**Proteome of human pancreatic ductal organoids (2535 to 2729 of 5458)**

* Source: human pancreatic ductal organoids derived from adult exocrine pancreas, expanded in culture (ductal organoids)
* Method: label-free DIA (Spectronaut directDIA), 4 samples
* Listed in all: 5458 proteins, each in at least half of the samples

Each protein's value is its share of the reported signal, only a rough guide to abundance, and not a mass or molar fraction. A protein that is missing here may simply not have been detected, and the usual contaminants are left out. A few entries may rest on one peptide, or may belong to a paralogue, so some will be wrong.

rank	gene	protein_id	abundance (ppm)	found_in
2535	LEMD3	Q9Y2U8	52	4/4
2536	MEMO1	Q9Y316	52	4/4
2537	ALG2	Q9H553	52	4/4
2538	NEK9	Q8TD19	52	4/4
2539	OPA1	O60313	52	4/4
2540	SLC16A3	O15427	52	4/4
2541	DAPK1	P53355	52	4/4
2542	NFKB2	Q00653	52	4/4
2543	GTF2A1	P52655	52	4/4
2544	PLD3	Q8IV08	52	4/4
2545	MRPS26	Q9BYN8	52	4/4
2546	TMED2	Q15363	52	4/4
2547	COX14	Q96I36	52	4/4
2548	ASH2L	Q9UBL3	52	4/4
2549	ARPIN	Q7Z6K5	52	4/4
2550	UBL3	O95164	52	4/4
2551	SEH1L	Q96EE3	52	4/4
2552	C1GALT1C1	Q96EU7	52	4/4
2553	ERAP1	Q9NZ08	52	4/4
2554	NUDT19	A8MXV4	52	4/4
2555	COQ9	O75208	52	4/4
2556	DIMT1	Q9UNQ2	52	4/4
2557	NRBP1	Q9UHY1	52	4/4
2558	RAB8A	P61006	52	4/4
2559	LAS1L	Q9Y4W2	52	4/4
2560	MRPL28	Q13084	52	4/4
2561	CNOT1	A5YKK6	52	4/4
2562	MYH11	P35749	52	4/4
2563	DFFA	O00273	52	4/4
2564	EEF2K	O00418	52	4/4
2565	SF1	Q15637	52	4/4
2566	NACC1	Q96RE7	52	4/4
2567	MRPL1	Q9BYD6	52	4/4
2568	SIL1	Q9H173	52	4/4
2569	CZIB	Q9NWV4	51	4/4
2570	COMMD3	Q9UBI1	51	4/4
2571	PTRHD1	Q6GMV3	51	4/4
2572	FSD2	A1L4K1	51	4/4
2573	MRPS10	P82664	51	4/4
2574	YKT6	O15498	51	4/4
2575	DERA	Q9Y315	51	4/4
2576	TIMM22	Q9Y584	51	3/4
2577	ARRB1	P49407	51	4/4
2578	GPX8	Q8TED1	51	4/4
2579	MYO1B	O43795	51	4/4
2580	RHEB	Q15382	51	4/4
2581	CRLF3	Q8IUI8	51	4/4
2582	TOP2B	Q02880	51	4/4
2583	ACAT2	Q9BWD1	51	4/4
2584	AHCYL1	O43865	51	4/4
2585	NHERF2	Q15599	51	4/4
2586	UFD1	Q92890	51	4/4
2587	ATP2B4	P23634	51	4/4
2588	ALG11	Q2TAA5	51	4/4
2589	YIPF2	Q9BWQ6	51	4/4
2590	CDC73	Q6P1J9	51	4/4
2591	ATP6V1D	Q9Y5K8	51	4/4
2592	MRPL2	Q5T653	51	4/4
2593	HNRNPH2	P55795	51	4/4
2594	NUDCD1	Q96RS6	51	4/4
2595	TACO1	Q9BSH4	51	4/4
2596	EI24	O14681	51	4/4
2597	XRCC4	Q13426	51	4/4
2598	CRTAP	O75718	51	4/4
2599	PTER	Q96BW5	51	4/4
2600	LRRC40	Q9H9A6	51	4/4
2601	SCYL2	Q6P3W7	51	4/4
2602	TCERG1	O14776	51	4/4
2603	NIF3L1	Q9GZT8	50	4/4
2604	AZGP1	P25311	50	4/4
2605	MAP2K6	P52564	50	4/4
2606	WDR13	Q9H1Z4	50	4/4
2607	MRPS24	Q96EL2	50	4/4
2608	MPZL1	O95297	50	4/4
2609	MRPS9	P82933	50	4/4
2610	IMUP	Q9GZP8	50	4/4
2611	TBC1D8B	Q0IIM8	50	4/4
2612	HDAC1	Q13547	50	4/4
2613	WDR36	Q8NI36	50	4/4
2614	THOC6	Q86W42	50	4/4
2615	PNO1	Q9NRX1	50	4/4
2616	BID	P55957	50	4/4
2617	KGD4	P82909	50	4/4
2618	SGPL1	O95470	50	4/4
2619	COQ6	Q9Y2Z9	50	4/4
2620	CNOT2	Q9NZN8	50	4/4
2621	SCOC	Q9UIL1	50	4/4
2622	MMS22L	Q6ZRQ5	50	4/4
2623	NT5DC2	Q9H857	50	4/4
2624	OXNAD1	Q96HP4	50	4/4
2625	RBM17	Q96I25	50	4/4
2626	NAA15	Q9BXJ9	50	4/4
2627	EMC10	Q5UCC4	50	4/4
2628	NCK1	P16333	50	4/4
2629	MST1R	Q04912	50	4/4
2630	GAPVD1	Q14C86	50	4/4
2631	SHPK	Q9UHJ6	50	4/4
2632	PTTG1IP	P53801	50	4/4
2633	DAG1	Q14118	50	4/4
2634	ANO6	Q4KMQ2	49	4/4
2635	ATP8B1	O43520	49	4/4
2636	HEATR3	Q7Z4Q2	49	4/4
2637	ITGAV	P06756	49	4/4
2638	EXOSC8	Q96B26	49	4/4
2639	WRNIP1	Q96S55	49	4/4
2640	CHUK	O15111	49	4/4
2641	GSKIP	Q9P0R6	49	4/4
2642	HSD17B8	Q92506	49	4/4
2643	SMAP1	Q8IYB5	49	4/4
2644	SLC44A4	Q53GD3	49	4/4
2645	CYB5R2	Q6BCY4	49	4/4
2646	RBM12	Q9NTZ6	49	4/4
2647	MINPP1	Q9UNW1	49	4/4
2648	ITPA	Q9BY32	49	4/4
2649	GSK3B	P49841	49	4/4
2650	NUP133	Q8WUM0	49	4/4
2651	EPS8	Q12929	49	4/4
2652	COG7	P83436	49	4/4
2653	ESRP1	Q6NXG1	49	4/4
2654	RWDD1	Q9H446	49	4/4
2655	NDUFAF4	Q9P032	49	4/4
2656	YTHDF3	Q7Z739	49	4/4
2657	GOLGA5	Q8TBA6	49	4/4
2658	ELOC	Q15369	49	4/4
2659	DDB2	Q92466	49	4/4
2660	LNPEP	Q9UIQ6	49	4/4
2661	UEVLD	Q8IX04	49	4/4
2662	LRP1	Q07954	49	4/4
2663	NOP16	Q9Y3C1	49	4/4
2664	NTPCR	Q9BSD7	49	4/4
2665	YIPF3	Q9GZM5	49	4/4
2666	PKN2	Q16513	49	4/4
2667	DCTN6	O00399	49	4/4
2668	STARD5	Q9NSY2	49	4/4
2669	RPF2	Q9H7B2	49	4/4
2670	ALG13	Q9NP73	49	4/4
2671	BNIP1	Q12981	49	4/4
2672	USP4	Q13107	49	4/4
2673	SEPTIN8	Q92599	49	4/4
2674	TMEM245	Q9H330	49	4/4
2675	NHSL3	Q9P206	49	4/4
2676	SMPDL3B	Q92485	49	4/4
2677	IAH1	Q2TAA2	49	4/4
2678	RPA3	P35244	49	4/4
2679	GTF2F2	P13984	49	4/4
2680	QTRT1	Q9BXR0	48	4/4
2681	NOP10	Q9NPE3	48	4/4
2682	WBP11	Q9Y2W2	48	4/4
2683	APP	P05067	48	4/4
2684	PDHX	O00330	48	4/4
2685	TUSC3	Q13454	48	4/4
2686	AGA	P20933	48	4/4
2687	MCM2	P49736	48	4/4
2688	TUBG1	P23258	48	4/4
2689	TMBIM1	Q969X1	48	4/4
2690	FRRS1	Q6ZNA5	48	4/4
2691	TAP2	Q03519	48	4/4
2692	PTPN12	Q05209	48	4/4
2693	STAM2	O75886	48	4/4
2694	NDRG2	Q9UN36	48	4/4
2695	CEBPZ	Q03701	48	4/4
2696	TMT1B	Q6UX53	48	4/4
2697	NUP88	Q99567	48	4/4
2698	NUP160	Q12769	48	4/4
2699	USP9X	Q93008	48	4/4
2700	RUSF1	Q96GQ5	48	4/4
2701	APPL2	Q8NEU8	48	4/4
2702	PSIP1	O75475	48	4/4
2703	GADD45GIP1	Q8TAE8	48	4/4
2704	COG6	Q9Y2V7	48	4/4
2705	B4GAT1	O43505	48	4/4
2706	MRPS11	P82912	48	4/4
2707	POLE3	Q9NRF9	48	4/4
2708	DPP7	Q9UHL4	48	4/4
2709	KDF1	Q8NAX2	48	4/4
2710	NUP214	P35658	48	4/4
2711	ST3GAL1	Q11201	48	4/4
2712	BSPRY	Q5W0U4	48	4/4
2713	AP3M2	P53677	48	4/4
2714	USE1	Q9NZ43	48	4/4
2715	EIF2B4	Q9UI10	48	4/4
2716	COA7	Q96BR5	48	4/4
2717	ATL2	Q8NHH9	48	4/4
2718	PFKFB2	O60825	48	4/4
2719	TRMT10C	Q7L0Y3	48	4/4
2720	GHDC	Q8N2G8	48	4/4
2721	THOP1	P52888	48	4/4
2722	FOCAD	Q5VW36	48	4/4
2723	GCLM	P48507	47	4/4
2724	MRPL55	Q7Z7F7	47	4/4
2725	RPA2	P15927	47	4/4
2726	GMFB	P60983	47	4/4
2727	DMAC1	Q96GE9	47	4/4
2728	PDZD11	Q5EBL8	47	4/4
2729	NQO2	P16083	47	4/4